## Fuom, Fucose mutarotase in Mus musculus

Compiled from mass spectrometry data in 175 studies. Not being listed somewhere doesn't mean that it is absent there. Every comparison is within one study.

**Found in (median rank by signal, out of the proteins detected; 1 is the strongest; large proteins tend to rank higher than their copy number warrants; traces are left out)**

• small intestine	no. 1200 of 6900 (1 study)
• distal colon	no. 1500 of 6000 (1 study)
• proximal colon	no. 1500 of 5900 (1 study)
• jejunum	no. 1700 of 7600 (2 studies, 980 to 2500)
• ileum	no. 1700 of 6100 (1 study)
• fetal liver HSPCs	no. 1400 of 3800 (1 study)
• intestine	no. 1900 of 6000 (4 studies, 650 to 2600)
• pancreatic islets	no. 2200 of 7200 (4 studies, 1000 to 5500)
• blood plasma	no. 1300 of 2400 (1 study)
• glomerulus	no. 2200 of 6300 (3 studies, 2000 to 3800)
• cecum	no. 1800 of 4200 (1 study)
• pancreas	no. 2400 of 7400 (2 studies, 1200 to 3700)
• C2C12 myotubes	no. 1700 of 3600 (1 study)
• lung tumor	no. 2200 of 5500 (1 study)
• cortical cultures (Mus musculus with Human alphaherpesvirus 1)	no. 1900 of 4100 (1 study)
• cortical cultures	no. 1900 of 4200 (1 study)
• astrocytes	no. 2500 of 6800 (2 studies, 2000 to 2900)
• submandibular gland	no. 1900 of 3900 (1 study)
• brain endothelial cells	no. 2300 of 5800 (2 studies, 1800 to 2900)
• sublingual gland	no. 1900 of 3900 (1 study)
• subcutaneous white adipose tissue	no. 2600 of 6900 (2 studies, 1700 to 3500)
• brown adipose tissue	no. 2100 of 4500 (10 studies, middle half 1200 to 2900)
• stomach	no. 2900 of 8000 (2 studies, 2300 to 3500)
• intestinal epithelial cells	no. 2800 of 7300 (1 study)
• liver	no. 2300 of 5200 (56 studies, middle half 1700 to 3200)
• kidney	no. 2500 of 5700 (15 studies, middle half 2100 to 3100)
• olfactory bulb	no. 1700 of 2800 (1 study)
• colon	no. 3000 of 8200 (4 studies, 1300 to 4600)
• retina	no. 2200 of 4500 (3 studies, 2000 to 4300)
• alveolar macrophages	no. 2100 of 4000 (1 study)
• MIN6 cells	no. 3100 of 8300 (1 study)
• peripheral nerve	no. 1900 of 2900 (1 study)
• dentate gyrus granule cell layer	no. 2200 of 3700 (1 study)
• circle of Willis	no. 2300 of 4000 (1 study)
• intestinal crypts	no. 2300 of 4100 (1 study)
• cortex	no. 3000 of 6700 (1 study)
• heart	no. 2500 of 4400 (5 studies, 1000 to 3500)
• lung	no. 3300 of 7100 (6 studies, 1700 to 4600)
• skeletal muscle	no. 3400 of 7500 (2 studies, 3000 to 3900)
• epididymal white adipose tissue	no. 3100 of 6100 (2 studies)
• B16 cells	no. 3000 of 5600 (1 study)
• hippocampus	no. 3100 of 5800 (9 studies, middle half 2900 to 4000)
• colon epithelial cells	no. 2800 of 4700 (1 study)
• GT1-7 cells	no. 2500 of 3700 (1 study)
• adipose tissue	no. 3400 of 6500 (1 study)
• cancer-associated fibroblasts	no. 3200 of 5500 (1 study)
• brain	no. 3400 of 6000 (15 studies, middle half 2500 to 3800)
• lung fibroblasts	no. 3700 of 7100 (1 study)
• cerebellum	no. 3500 of 6300 (2 studies, 3200 to 3800)
• CD4+ T cells	no. 3400 of 5900 (2 studies, 3000 to 3800)
• hypothalamus	no. 3600 of 6300 (5 studies, 2300 to 4500)
• microglia	no. 3100 of 4500 (2 studies, 2200 to 3900)
• hepatocytes	no. 3700 of 6600 (3 studies, 2300 to 5000)
• cerebral cortex	no. 4100 of 7700 (2 studies, 2400 to 5800)
• liver sinusoidal endothelial cells	no. 3900 of 6500 (1 study)
• spleen	no. 4400 of 8100 (3 studies, 2000 to 4800)
• peritoneal macrophages	no. 4000 of 6800 (1 study)
• neuroblastoma tumor	no. 4500 of 8200 (2 studies, 2600 to 6500)
• embryonic stem cells	no. 4300 of 7200 (1 study)
• left atrium	no. 3800 of 5500 (1 study)
• right atrium	no. 3800 of 5500 (1 study)
• subcutaneous adipose tissue	no. 4100 of 6200 (2 studies, 2400 to 5800)
• glomeruli	no. 5300 of 9700 (1 study)
• prefrontal cortex	no. 4400 of 6400 (1 study)
• kidney tubules	no. 4500 of 6600 (1 study)
• thymus	no. 5000 of 7900 (2 studies, 4800 to 5200)
• thalamus	no. 5400 of 8800 (1 study)
• visceral adipose tissue	no. 5900 of 8700 (1 study)

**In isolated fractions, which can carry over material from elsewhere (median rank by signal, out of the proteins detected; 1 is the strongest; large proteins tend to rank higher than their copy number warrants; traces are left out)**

• cancer-associated fibroblasts, culture medium	no. 960 of 3400 (1 study)
• hippocampus, cytosol	no. 1500 of 7800 (1 study)
• cerebral cortex, cytosol	no. 1600 of 8200 (1 study)

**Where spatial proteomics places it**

• cytoplasm	liver

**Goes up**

• 4 weeks vs 1 week of age — brain of C57BL/6J mice — 3.7x (n=9)
• 4-OHT-induced Cdk8 deletion (Cdk8/19 knockout) vs ethanol vehicle — small intestinal organoids from VillinCreER T2 Cdk8 flox/flox Cdk19 knockout mice — 1.5x (n=3)
• 4 weeks vs 1 week of age — kidney of C57BL/6J mice — 2x (n=10)
• APP NL-G-F knock-in vs wild type, 6 months old — CD11b-positive microglia isolated from cerebrum of mice — 2.2x (n=3)
• APP NL-G-F knock-in vs wild type, 12 months old — CD11b-positive microglia isolated from cerebrum of mice — 2.5x (n=3)
• beta-cell Vps41 knockout vs floxed control — pancreatic islets of female mice — 2.3x (n=3)
• cold (5 °C) vs thermoneutral (30 °C), 3 weeks — subcutaneous white adipose tissue of male C57BL/6J mice — 2.1x (n=5)

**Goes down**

• trametinib plus nintedanib (3 days) vs untreated — secreted proteins in concentrated culture supernatant of mouse 9091 pancreatic cancer cells — 5.1x (n=3)
• trametinib plus nintedanib (7 days) vs untreated — secreted proteins in concentrated culture supernatant of mouse 9091 pancreatic cancer cells — 4.4x (n=3)
• Hpb infection (day 14) vs naive, in mast cell ST2 cKO mice — duodenum of adult MCPT5Cre x ST2f/f mast cell ST2 conditional knockout mice — 1.8x (n=4)
• 24 h of epiblast-like cell induction vs untreated — mouse embryonic stem cells (E14TG2a) differentiated towards epiblast-like cells — 1.6x (n=4)
• 48 h of epiblast-like cell induction vs untreated — mouse embryonic stem cells (E14TG2a) differentiated towards epiblast-like cells — 2.3x (n=4)
• high-fat diet-induced obesity vs chow-fed control — inguinal white adipose tissue of adult male C57BL/6J mice — 2.7x (n=5)
• hepatocyte Tsc1 knockout with RagA GTP vs wild type — livers of adult female mice after 24 h fasting — 1.3x (n=4)
• IgE, IL-4 and IL-33 vs untreated — cultured primary mouse mast cells — 1.8x (n=4)
• LPS vs untreated, in ROSA control knockout cells — RAW264.7-Dox-Cas9 mouse macrophage cells with Cas9 induced by doxycycline — 1.8x (n=3)

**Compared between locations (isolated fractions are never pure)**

• Lgr5-high cells vs Lgr5-low cells — Mus musculus — 1.7x lower (n=12)